== gcvP, Glycine dehydrogenase (decarboxylating), Vibrio parahaemolyticus ==

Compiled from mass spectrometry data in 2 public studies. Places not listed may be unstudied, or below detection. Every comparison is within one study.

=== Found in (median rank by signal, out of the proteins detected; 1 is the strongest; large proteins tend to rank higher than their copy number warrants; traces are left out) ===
- cultured cells	rank 120 of 2200 (1 study)
- biofilm	rank 330 of 1600 (1 study)

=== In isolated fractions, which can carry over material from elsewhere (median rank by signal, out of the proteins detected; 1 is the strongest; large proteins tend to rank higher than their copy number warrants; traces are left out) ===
- cultured cells, culture medium	rank 160 of 790 (1 study)